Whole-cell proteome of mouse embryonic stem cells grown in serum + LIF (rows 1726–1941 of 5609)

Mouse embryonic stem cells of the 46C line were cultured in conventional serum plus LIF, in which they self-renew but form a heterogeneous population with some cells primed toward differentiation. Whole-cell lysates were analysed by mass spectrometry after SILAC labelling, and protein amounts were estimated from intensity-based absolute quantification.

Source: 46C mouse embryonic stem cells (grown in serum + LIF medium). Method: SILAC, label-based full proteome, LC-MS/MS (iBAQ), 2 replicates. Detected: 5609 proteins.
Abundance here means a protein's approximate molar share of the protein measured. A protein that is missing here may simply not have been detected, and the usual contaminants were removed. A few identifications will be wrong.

| Rank | Symbol | Protein id | Description | Amount (ppm) |
| --- | --- | --- | --- | --- |
| 1726 | Gtf2f1 | Q3THK3 | General transcription factor IIF subunit 1 | 55 |
| 1727 | Ddx10 | Q80Y44 | Probable ATP-dependent RNA helicase DDX10 | 54 |
| 1728 | Ppig | A2AR02 | Peptidyl-prolyl cis-trans isomerase G | 54 |
| 1729 | Tubg1/Tubg2 | P83887 | Tubulin gamma-1 chain | 54 |
| 1730 | Src | P05480 | Proto-oncogene tyrosine-protein kinase Src | 54 |
| 1731 | Svbp | Q99LQ4 | Small vasohibin-binding protein | 54 |
| 1732 | Hnrnph2 | P70333 | Heterogeneous nuclear ribonucleoprotein H2 | 54 |
| 1733 | Zcchc10 | Q9CX48 | Zinc finger CCHC domain-containing protein 10 | 54 |
| 1734 | Alpl | P09242 | Alkaline phosphatase, tissue-nonspecific isozyme | 54 |
| 1735 | Tecr | Q9CY27 | Very-long-chain enoyl-CoA reductase | 54 |
| 1736 | Fam25a | Q8CF02 | Protein FAM25A | 54 |
| 1737 | Hjurp | Q6PG16 | Holliday junction recognition protein | 54 |
| 1738 | Dpysl2 | O08553 | Dihydropyrimidinase-related protein 2 | 54 |
| 1739 | Fundc2 | Q9D6K8 | FUN14 domain-containing protein 2 | 54 |
| 1740 | Gss | P51855 | Glutathione synthetase | 54 |
| 1741 | Sap130 | Q8BIH0 | Histone deacetylase complex subunit SAP130 | 54 |
| 1742 | Rtn4 | Q99P72 | Reticulon-4 | 54 |
| 1743 | Ap2a1 | P17426 | AP-2 complex subunit alpha-1 | 54 |
| 1744 | Mki67 | E9PVX6 | Proliferation marker protein Ki-67 | 54 |
| 1745 | Pold3 | Q9EQ28 | DNA polymerase delta subunit 3 | 54 |
| 1746 | Prpf6 | Q91YR7 | Pre-mRNA-processing factor 6 | 54 |
| 1747 | Apoo | Q9DCZ4 | MICOS complex subunit Mic26 | 54 |
| 1748 | Yme1l1 | O88967 | ATP-dependent zinc metalloprotease YME1L1 | 54 |
| 1749 | Sart3 | Q9JLI8 | Spliceosome associated factor 3, U4/U6 recycling protein | 54 |
| 1750 | Trmt61a | Q80XC2 | tRNA (adenine(58)-N(1))-methyltransferase catalytic subunit TRMT61A | 54 |
| 1751 | Lrpap1 | P55302 | Alpha-2-macroglobulin receptor-associated protein | 54 |
| 1752 | Ogdh | Q60597 | 2-oxoglutarate dehydrogenase complex component E1 | 53 |
| 1753 | Aldh7a1 | Q9DBF1 | Alpha-aminoadipic semialdehyde dehydrogenase | 53 |
| 1754 | Tbl3 | Q8C4J7 | Transducin beta-like protein 3 | 53 |
| 1755 | Polr2j | O08740 | DNA-directed RNA polymerase II subunit RPB11 | 53 |
| 1756 | Gemin2 | Q9CQQ4 | Gem-associated protein 2 | 53 |
| 1757 | Akap8 | Q9DBR0 | A-kinase anchor protein 8 | 53 |
| 1758 | Ppp6r3 | Q922D4 | Serine/threonine-protein phosphatase 6 regulatory subunit 3 | 53 |
| 1759 | Sfxn1 | Q99JR1 | Sideroflexin-1 | 53 |
| 1760 | Fam3c | Q91VU0 | Protein FAM3C | 53 |
| 1761 | Plin3 | Q9DBG5 | Perilipin-3 | 53 |
| 1762 | Pcmt1 | P23506 | Protein-L-isoaspartate(D-aspartate) O-methyltransferase | 53 |
| 1763 | Sri | Q6P069 | Sorcin | 53 |
| 1764 | Mcmbp | Q8R3C0 | Mini-chromosome maintenance complex-binding protein | 53 |
| 1765 | Gemin5 | Q8BX17 | Gem-associated protein 5 | 53 |
| 1766 | Cdca5 | Q9CPY3 | Sororin | 52 |
| 1767 | Las1l | A2BE28 | Ribosomal biogenesis protein LAS1L | 52 |
| 1768 | Elavl2/Elavl4 | Q60899 | ELAV-like protein 2 | 52 |
| 1769 | Plcb3 | P51432 | 1-phosphatidylinositol 4,5-bisphosphate phosphodiesterase beta-3 | 52 |
| 1770 | Mrps25 | Q9D125 | Small ribosomal subunit protein mS25 | 52 |
| 1771 | Acin1 | Q9JIX8 | Apoptotic chromatin condensation inducer in the nucleus | 52 |
| 1772 | Rae1 | Q8C570 | mRNA export factor | 52 |
| 1773 | Clint1 | Q99KN9 | Clathrin interactor 1 | 52 |
| 1774 | Cryz | P47199 | Quinone oxidoreductase | 52 |
| 1775 | Pmpcb | Q9CXT8 | Mitochondrial-processing peptidase subunit beta | 52 |
| 1776 | Polr2g | P62488 | DNA-directed RNA polymerase II subunit RPB7 | 52 |
| 1777 | Srfbp1 | Q9CZ91 | Serum response factor-binding protein 1 | 52 |
| 1778 | Fam32a | Q9CR80 | Protein FAM32A | 52 |
| 1779 | Cox7a2l | Q61387 | Cytochrome c oxidase subunit 7A2-like, mitochondrial | 52 |
| 1780 | Bag6 | Q9Z1R2 | Large proline-rich protein BAG6 | 52 |
| 1781 | Sdhaf2 | Q8C6I2 | Succinate dehydrogenase assembly factor 2, mitochondrial | 52 |
| 1782 | Lsm14b | Q8CGC4 | Protein LSM14 homolog B | 52 |
| 1783 | Acat1 | Q8QZT1 | Acetyl-CoA acetyltransferase, mitochondrial | 52 |
| 1784 | Vapb | Q9QY76 | Vesicle-associated membrane protein-associated protein B | 52 |
| 1785 | Pola2 | P33611 | DNA polymerase alpha subunit B | 52 |
| 1786 | Metap2 | O08663 | Methionine aminopeptidase 2 | 52 |
| 1787 | Gtf2f2 | Q8R0A0 | General transcription factor IIF subunit 2 | 52 |
| 1788 | Gga2 | Q6P5E6 | ADP-ribosylation factor-binding protein GGA2 | 51 |
| 1789 | Mkrn1 | Q9QXP6 | E3 ubiquitin-protein ligase makorin-1 | 51 |
| 1790 | Ctnnd1 | P30999 | Catenin delta-1 | 51 |
| 1791 | Gclm | O09172 | Glutamate--cysteine ligase regulatory subunit | 51 |
| 1792 | Isoc1 | Q91V64 | Isochorismatase domain-containing protein 1 | 51 |
| 1793 | Sec23b | Q9D662 | Protein transport protein Sec23B | 50 |
| 1794 | Impdh1 | P50096 | Inosine-5'-monophosphate dehydrogenase 1 | 50 |
| 1795 | Yif1b | Q9CX30 | Protein YIF1B | 50 |
| 1796 | Adsl | P54822 | Adenylosuccinate lyase | 50 |
| 1797 | Rpl22l1 | Q9D7S7 | Ribosomal protein eL22-like 1 | 50 |
| 1798 | Kdm1a | Q6ZQ88 | Lysine-specific histone demethylase 1A | 50 |
| 1799 | Pdxdc1 | Q99K01 | Pyridoxal-dependent decarboxylase domain-containing protein 1 | 50 |
| 1800 | Nudt16l1 | Q8VHN8 | Tudor-interacting repair regulator protein | 50 |
| 1801 | Arpc5 | Q9CPW4 | Actin-related protein 2/3 complex subunit 5 | 50 |
| 1802 | Mrpl19 | Q9D338 | Large ribosomal subunit protein bL19m | 50 |
| 1803 | Orc1 | Q9Z1N2 | Origin recognition complex subunit 1 | 50 |
| 1804 | Dhcr24 | Q8VCH6 | Delta(24)-sterol reductase | 50 |
| 1805 | Slc7a5 | Q9Z127 | Large neutral amino acids transporter small subunit 1 | 50 |
| 1806 | Icam1 | P13597 | Intercellular adhesion molecule 1 | 50 |
| 1807 | Arxes2/Arxes1 | C0HK80 | Adipocyte-related X-chromosome expressed sequence 2 | 50 |
| 1808 | Orc4 | O88708 | Origin recognition complex subunit 4 | 50 |
| 1809 | Ube4b | Q9ES00 | Ubiquitin conjugation factor E4 B | 50 |
| 1810 | Tmem230 | Q8CIB6 | Transmembrane protein 230 | 50 |
| 1811 | Emb | P21995 | Embigin | 49 |
| 1812 | Adprh | P54923 | ADP-ribosylhydrolase ARH1 | 49 |
| 1813 | Ptpn1 | P35821 | Tyrosine-protein phosphatase non-receptor type 1 | 49 |
| 1814 | Snx6 | Q6P8X1 | Sorting nexin-6 | 49 |
| 1815 | Cluh | Q5SW19 | Clustered mitochondria protein homolog | 49 |
| 1816 | Rnf126 | Q91YL2 | E3 ubiquitin-protein ligase RNF126 | 49 |
| 1817 | Tigar | Q8BZA9 | Fructose-2,6-bisphosphatase TIGAR | 49 |
| 1818 | Uba3 | Q8C878 | NEDD8-activating enzyme E1 catalytic subunit | 49 |
| 1819 | Pmpca | Q9DC61 | Mitochondrial-processing peptidase subunit alpha | 49 |
| 1820 | Tsnax | Q9QZE7 | Translin-associated protein X | 49 |
| 1821 | M6pr | P24668 | Cation-dependent mannose-6-phosphate receptor | 49 |
| 1822 | Aim2 | Q91VJ1 | Interferon-inducible protein AIM2 | 49 |
| 1823 | Ostf1 | Q62422 | Osteoclast-stimulating factor 1 | 49 |
| 1824 | Pgm1 | Q9D0F9 | Phosphoglucomutase-1 | 49 |
| 1825 | Gnl2 | Q99LH1 | Nucleolar GTP-binding protein 2 | 49 |
| 1826 | Rbm22 | Q8BHS3 | Pre-mRNA-splicing factor RBM22 | 49 |
| 1827 | Ntmt1 | Q8R2U4 | N-terminal Xaa-Pro-Lys N-methyltransferase 1 | 49 |
| 1828 | Aldh16a1 | Q571I9 | Aldehyde dehydrogenase family 16 member A1 | 49 |
| 1829 | Plec | Q9QXS1 | Plectin | 49 |
| 1830 | Fam162a | Q9D6U8 | Protein FAM162A | 49 |
| 1831 | Mrps9 | Q9D7N3 | Small ribosomal subunit protein uS9m | 49 |
| 1832 | Sec23ip | Q6NZC7 | SEC23-interacting protein | 49 |
| 1833 | Gpa33 | Q9JKA5 | Cell surface A33 antigen | 49 |
| 1834 | Commd8 | Q9CZG3 | COMM domain-containing protein 8 | 49 |
| 1835 | Ufl1 | Q8CCJ3 | E3 UFM1-protein ligase 1 | 49 |
| 1836 | Stk4 | Q9JI11 | Serine/threonine-protein kinase 4 | 48 |
| 1837 | Cul1 | Q9WTX6 | Cullin-1 | 48 |
| 1838 | Fkbp11 | Q9D1M7 | Peptidyl-prolyl cis-trans isomerase FKBP11 | 48 |
| 1839 | Sigmar1 | O55242 | Sigma non-opioid intracellular receptor 1 | 48 |
| 1840 | Prkci | Q62074 | Protein kinase C iota type | 48 |
| 1841 | Rnaseh2c | Q9CQ18 | Ribonuclease H2 subunit C | 48 |
| 1842 | Arpc1a | Q9R0Q6 | Actin-related protein 2/3 complex subunit 1A | 48 |
| 1843 | Dnajc21 | E9Q8D0 | DnaJ homolog subfamily C member 21 | 48 |
| 1844 | Rtf1 | A2AQ19 | RNA polymerase-associated protein RTF1 homolog | 48 |
| 1845 | Supt6h | Q62383 | Transcription elongation factor SPT6 | 48 |
| 1846 | Rexo2 | Q9D8S4 | Oligoribonuclease, mitochondrial | 48 |
| 1847 | Bid | P70444 | BH3-interacting domain death agonist | 48 |
| 1848 | Exosc7 | Q9D0M0 | Exosome complex exonuclease RRP42 | 48 |
| 1849 | Ddah1 | Q9CWS0 | N(G),N(G)-dimethylarginine dimethylaminohydrolase 1 | 48 |
| 1850 | Ppp2r1b | Q7TNP2 | Serine/threonine-protein phosphatase 2A 65 kDa regulatory subunit A beta isoform | 48 |
| 1851 | Cyfip1 | Q7TMB8 | Cytoplasmic FMR1-interacting protein 1 | 48 |
| 1852 | Vamp7 | P70280 | Vesicle-associated membrane protein 7 | 47 |
| 1853 | Ptpn2 | Q06180 | Tyrosine-protein phosphatase non-receptor type 2 | 47 |
| 1854 | Brd2 | Q7JJ13 | Bromodomain-containing protein 2 | 47 |
| 1855 | Mta3 | Q924K8 | Metastasis-associated protein MTA3 | 47 |
| 1856 | Srpk1 | O70551 | SRSF protein kinase 1 | 47 |
| 1857 | Mpst | Q99J99 | 3-mercaptopyruvate sulfurtransferase | 47 |
| 1858 | Tppp3 | Q9CRB6 | Tubulin polymerization-promoting protein family member 3 | 47 |
| 1859 | Prorsd1 | Q9D820 | Prolyl-tRNA synthetase associated domain-containing protein 1 | 47 |
| 1860 | Fdx1 | P46656 | Adrenodoxin, mitochondrial | 47 |
| 1861 | Wdr75 | Q3U821 | WD repeat-containing protein 75 | 47 |
| 1862 | Usp10 | P52479 | Ubiquitin carboxyl-terminal hydrolase 10 | 47 |
| 1863 | Prim2 | P33610 | DNA primase large subunit | 47 |
| 1864 | Nploc4 | P60670 | Nuclear protein localization protein 4 homolog | 47 |
| 1865 | Nedd4l | Q8CFI0 | E3 ubiquitin-protein ligase NEDD4-like | 47 |
| 1866 | Ergic1 | Q9DC16 | Endoplasmic reticulum-Golgi intermediate compartment protein 1 | 47 |
| 1867 | Afdn | Q9QZQ1 | Afadin | 47 |
| 1868 | Arl6ip6 | Q8BH07 | ADP-ribosylation factor-like protein 6-interacting protein 6 | 47 |
| 1869 | Tle3 | Q08122 | Transducin-like enhancer protein 3 | 47 |
| 1870 | Pde6d | O55057 | Retinal rod rhodopsin-sensitive cGMP 3',5'-cyclic phosphodiesterase subunit delta | 46 |
| 1871 | Aldoc | P05063 | Fructose-bisphosphate aldolase C | 46 |
| 1872 | Tbl1xr1 | Q8BHJ5 | F-box-like/WD repeat-containing protein TBL1XR1 | 46 |
| 1873 | Rbbp5 | Q8BX09 | Retinoblastoma-binding protein 5 | 46 |
| 1874 | Scp2 | P32020 | Sterol carrier protein 2 | 46 |
| 1875 | Naa40 | Q8VE10 | N-alpha-acetyltransferase 40 | 46 |
| 1876 | Exosc5 | Q9CRA8 | Exosome complex component RRP46 | 46 |
| 1877 | Lsm12 | Q9D0R8 | Protein LSM12 | 46 |
| 1878 | Lztfl1 | Q9JHQ5 | Leucine zipper transcription factor-like protein 1 | 46 |
| 1879 | Memo1 | Q91VH6 | Protein MEMO1 | 46 |
| 1880 | Pld3 | O35405 | 5'-3' exonuclease PLD3 | 46 |
| 1881 | Zc3h11a | Q6NZF1 | Zinc finger CCCH domain-containing protein 11A | 46 |
| 1882 | Dusp12 | Q9D0T2 | Dual specificity protein phosphatase 12 | 46 |
| 1883 | Prrc2c | Q3TLH4 | Protein PRRC2C | 46 |
| 1884 | Aarsd1 | Q3THG9 | Alanyl-tRNA editing protein Aarsd1 | 46 |
| 1885 | Samhd1 | Q60710 | Deoxynucleoside triphosphate triphosphohydrolase SAMHD1 | 46 |
| 1886 | Dnajc24 | Q91ZF0 | DnaJ homolog subfamily C member 24 | 46 |
| 1887 | Picalm | Q7M6Y3 | Phosphatidylinositol-binding clathrin assembly protein | 46 |
| 1888 | H1-6 | Q07133 | Histone H1t | 46 |
| 1889 | Anapc7 | Q9WVM3 | Anaphase-promoting complex subunit 7 | 46 |
| 1890 | Esf1 | Q3V1V3 | ESF1 homolog | 46 |
| 1891 | Lpcat3 | Q91V01 | Lysophospholipid acyltransferase 5 | 46 |
| 1892 | Dnaja3 | Q99M87 | DnaJ homolog subfamily A member 3, mitochondrial | 46 |
| 1893 | Prr11 | Q8BHE0 | Proline-rich protein 11 | 46 |
| 1894 | Plekhf2 | Q91WB4 | Pleckstrin homology domain-containing family F member 2 | 46 |
| 1895 | Morc3 | F7BJB9 | MORC family CW-type zinc finger protein 3 | 46 |
| 1896 | Nol6 | Q8R5K4 | Nucleolar protein 6 | 45 |
| 1897 | Arhgap1 | Q5FWK3 | Rho GTPase-activating protein 1 | 45 |
| 1898 | Uqcc3 | Q8K2T4 | Ubiquinol-cytochrome-c reductase complex assembly factor 3 | 45 |
| 1899 | Bcap31 | Q61335 | B-cell receptor-associated protein 31 | 45 |
| 1900 | Nt5c3b | Q3UFY7 | 7-methylguanosine phosphate-specific 5'-nucleotidase | 45 |
| 1901 | Tatdn1 | Q6P8M1 | Deoxyribonuclease TATDN1 | 45 |
| 1902 | Exosc10 | P56960 | Exosome complex component 10 | 45 |
| 1903 | Tmem70 | Q921N7 | Transmembrane protein 70, mitochondrial | 45 |
| 1904 | Bola1 | Q9D8S9 | BolA-like protein 1 | 45 |
| 1905 | Trappc5 | Q9CQA1 | Trafficking protein particle complex subunit 5 | 45 |
| 1906 | Rad50 | P70388 | DNA repair protein RAD50 | 45 |
| 1907 | Cpsf2 | O35218 | Cleavage and polyadenylation specificity factor subunit 2 | 45 |
| 1908 | Sde2 | Q8K1J5 | Splicing regulator SDE2 | 45 |
| 1909 | Snap29 | Q9ERB0 | Synaptosomal-associated protein 29 | 45 |
| 1910 | Armc8 | Q9DBR3 | Armadillo repeat-containing protein 8 | 45 |
| 1911 | Q9CRC3 | Q9CRC3 | UPF0235 protein C15orf40 homolog | 45 |
| 1912 | Rbm10 | Q99KG3 | RNA-binding protein 10 | 45 |
| 1913 | Tbl2 | Q9R099 | Transducin beta-like protein 2 | 45 |
| 1914 | Wbp11 | Q923D5 | WW domain-binding protein 11 | 45 |
| 1915 | Klf5 | Q9Z0Z7 | Krueppel-like factor 5 | 45 |
| 1916 | Hibadh | Q99L13 | 3-hydroxyisobutyrate dehydrogenase, mitochondrial | 45 |
| 1917 | Vamp8 | O70404 | Vesicle-associated membrane protein 8 | 45 |
| 1918 | Lsg1 | Q3UM18 | Large subunit GTPase 1 homolog | 45 |
| 1919 | Dap3 | Q9ER88 | Small ribosomal subunit protein mS29 | 45 |
| 1920 | Ufd1 | P70362 | Ubiquitin recognition factor in ER-associated degradation protein 1 | 45 |
| 1921 | Ipo4 | Q8VI75 | Importin-4 | 45 |
| 1922 | Ppme1 | Q8BVQ5 | Protein phosphatase methylesterase 1 | 45 |
| 1923 | Naf1 | Q3UMQ8 | H/ACA ribonucleoprotein complex non-core subunit NAF1 | 45 |
| 1924 | Wrnip1 | Q91XU0 | ATPase WRNIP1 | 44 |
| 1925 | Hccs | P53702 | Holocytochrome c-type synthase | 44 |
| 1926 | Jpt1 | P97825 | Jupiter microtubule associated homolog 1 | 44 |
| 1927 | Xpo5 | Q924C1 | Exportin-5 | 44 |
| 1928 | Glyr1 | Q922P9 | Cytokine-like nuclear factor N-PAC | 44 |
| 1929 | Tbrg1 | Q3UB74 | Transforming growth factor beta regulator 1 | 44 |
| 1930 | Aqr | Q8CFQ3 | RNA helicase aquarius | 44 |
| 1931 | Stk26 | Q99JT2 | Serine/threonine-protein kinase 26 | 44 |
| 1932 | Cmas | Q99KK2 | N-acylneuraminate cytidylyltransferase | 44 |
| 1933 | Pdcd4 | Q61823 | Programmed cell death protein 4 | 44 |
| 1934 | Cpsf7 | Q8BTV2 | Cleavage and polyadenylation specificity factor subunit 7 | 44 |
| 1935 | Trim71 | Q1PSW8 | E3 ubiquitin-protein ligase TRIM71 | 44 |
| 1936 | Ndc1 | Q8VCB1 | Nucleoporin NDC1 | 44 |
| 1937 | Gatad2a | Q8CHY6 | Transcriptional repressor p66 alpha | 44 |
| 1938 | Dhcr7 | O88455 | 7-dehydrocholesterol reductase | 44 |
| 1939 | Dync1i2 | O88487 | Cytoplasmic dynein 1 intermediate chain 2 | 44 |
| 1940 | Cep55 | Q8BT07 | Centrosomal protein of 55 kDa | 44 |
| 1941 | Ddx56 | Q9D0R4 | Probable ATP-dependent RNA helicase DDX56 | 44 |